**Caenorhabditis elegans Protein kinase domain-containing protein (CELE_W07G4.3)**

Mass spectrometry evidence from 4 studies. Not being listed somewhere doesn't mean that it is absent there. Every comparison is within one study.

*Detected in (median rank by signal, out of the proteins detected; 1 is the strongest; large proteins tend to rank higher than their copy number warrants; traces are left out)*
* young adult	#1800 of 5400 (1 study)
* dauer larva	#1600 of 3100 (1 study)
* larva	#2000 of 3300 (1 study)
* whole organism	#2600 of 4100 (2 studies, 2400 to 2800)